**Polar metabolites in drug-naive human Kuramochi ovarian cancer cells**

Kuramochi is a human high-grade serous ovarian cancer cell line. These are the drug-naive parental cells, grown without drug, that served as the starting point for a stepwise selection for resistance to the PARP inhibitor olaparib. Polar metabolites were extracted from cell pellets and measured by HILIC liquid chromatography–mass spectrometry.

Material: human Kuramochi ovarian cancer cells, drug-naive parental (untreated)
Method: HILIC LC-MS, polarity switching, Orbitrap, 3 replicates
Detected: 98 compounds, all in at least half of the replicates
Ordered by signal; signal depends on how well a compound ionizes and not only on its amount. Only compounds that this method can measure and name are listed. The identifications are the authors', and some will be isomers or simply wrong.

Phosphorylcholine; Creatine; Glutamine; Glutamic acid; Proline; Pantothenic acid; Betaine; Choline; Aspartic acid; Malic acid; Glutathione; Carnitine; 4-Hydroxyproline; AMP; Asparagine; Adenine; Hypoxanthine; Alanine; CAR 5:0; Adenosine; Isoleucine; Methionine; Phenylalanine; Histidine; Creatinine; Leucine; Sarcosine.
D-2-Hydroxyglutaric acid; Nicotinamide; UDP-glucose; Tyrosine; Acetylcarnitine; Taurine; Threonine; Lactic acid; Ureidopropionic acid; Citric acid; 2-Oxoglutaric acid; Valine; N-Acetylserine; Fumaric acid; Phosphoethanolamine; Glutathione disulfide; Serine; Tryptophan; Glycine; NAD+; UMP; 1-Methylnicotinamide; Carnosine; Inosine; CAR 4:0; Ornithine; Xanthine.
CAR 3:0; UDP-N-acetylglucosamine; ATP: seen in 2 of 3; cis-Aconitic acid; Glucose 6-phosphate; Guanine; UDP; Aminoadipic acid; Cytidine; S-Adenosylmethionine; N-Acetylglutamic acid; Glyceraldehyde 3-phosphate; N-Acetylalanine; Cystathionine; Phosphocreatine; N-Acetylornithine; 5'-Methylthioadenosine; Pyruvic acid; Fructose 6-phosphate; Hypotaurine; Glycerol 3-phosphate; Uridine; GMP; Sedoheptulose 7-phosphate; Guanosine; Phosphoenolpyruvic acid; CMP.
Ribose 5-phosphate; UTP: seen in 2 of 3; Pipecolic acid; Allantoin; N-Acetylmethionine; N-Acetylglutamine; IMP; cAMP; Argininosuccinic acid; S-Adenosylhomocysteine; Uracil; NADP+; FAD; Kynurenine; Dihydroxyacetone phosphate; Phosphoserine: seen in 2 of 3; Carbamoylaspartic acid.

Phosphocholine, creatine, glutamine, glutamate and proline lead the list, as is typical for many cultured cancer cells. Signal intensity also reflects how well each compound ionizes, so the ranking is only a rough guide to relative amounts.